Human plasma lipids 4 hours after a borage oil meal compared with fasting baseline

Volunteers in a crossover nutrition study ate a test meal containing borage oil, rich in gamma-linolenic acid (GLA, 18:3n6). Plasma drawn 4 hours after the meal is compared with plasma drawn before it. Lipids were measured by reversed-phase LC and QTOF mass spectrometry in positive ion mode.

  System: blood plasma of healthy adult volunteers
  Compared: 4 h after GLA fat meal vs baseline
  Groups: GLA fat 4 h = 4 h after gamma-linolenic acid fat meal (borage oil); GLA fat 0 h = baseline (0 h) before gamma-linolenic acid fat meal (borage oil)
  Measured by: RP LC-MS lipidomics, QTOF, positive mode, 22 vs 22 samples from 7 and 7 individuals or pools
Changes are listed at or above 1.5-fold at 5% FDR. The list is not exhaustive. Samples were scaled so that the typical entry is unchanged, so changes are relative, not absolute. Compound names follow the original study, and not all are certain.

Of 268 compounds compared, 54 were higher and 3 lower in “GLA fat 4 h” than in “GLA fat 0 h”.

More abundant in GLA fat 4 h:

| metabolite | factor |
| --- | --- |
| TG 54:9 | 720× |
| TG 48:6 | 380× |
| TG 48:5 | 270× |
| TG 60:5 | 160× |
| TG 42:3 | 160× |
| TG 42:2 | 110× |
| TG 60:4 | 69× |
| TG 54:8 | 66× |
| TG 62:4 | 62× |
| TG 60:6 | 48× |
| TG 46:4 | 42× |
| DG 36:6 | 39× |
| TG 56:10 | 35× |
| TG 58:5 | 30× |
| TG 48:4 | 28× |
| TG 46:5 | 28× |
| TG 50:6 | 27× |
| TG 58:4 | 25× |
| DG 36:5 | 20× |
| TG 46:3 | 20× |
| TG 58:3 | 15× |
| TG 44:2 | 15× |
| TG 42:1 | 14× |
| TG 62:3 | 13× |
| TG 40:1 | 12× |
| TG 64:3 | 12× |
| TG 60:3 | 10× |
| TG 54:7 | 10× |
| TG 46:2 | 8× |
| TG 50:5 | 7.3× |
| TG 58:2 | 6.2× |
| TG 52:6 | 5.3× |
| TG 59:3 | 5.3× |
| TG 56:9 | 5.2× |
| TG 40:0 | 5.2× |
| TG 48:3 | 5.2× |
| TG 44:1 | 4.5× |
| TG 56:2 | 4.5× |
| TG 51:5 | 4.4× |
| TG 54:6 | 4.2× |
| DG 34:3 | 3.7× |
| TG 46:1 | 3.5× |
| LPC 18:3 | 3.5× |
| TG 56:3 | 3.4× |
| TG 52:5 | 3.3× |
| TG 56:4 | 3.3× |
| TG 42:0 | 3× |
| TG 60:2 | 2.9× |
| TG 58:6 | 2.7× |
| TG 44:0 | 2.5× |
| DG 36:4 | 2.4× |
| TG 56:1 | 2.2× |
| TG 62:2 | 1.8× |
| TG 64:2 | 1.8× |

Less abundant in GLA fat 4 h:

| metabolite | factor |
| --- | --- |
| CAR 14:1 | 2× |
| CAR 12:1 | 1.7× |
| LPC 20:4 | 1.6× |

Polyunsaturated triglycerides and diglycerides fitting 18:3 chains rise strongly, along with short-chain triglycerides that also rise after a control meal. The acylcarnitines CAR 14:1 and CAR 12:1 fall modestly, consistent with fatty acid oxidation being suppressed after eating. The 22 samples per group are repeat test days from 7 volunteers, not 22 independent individuals.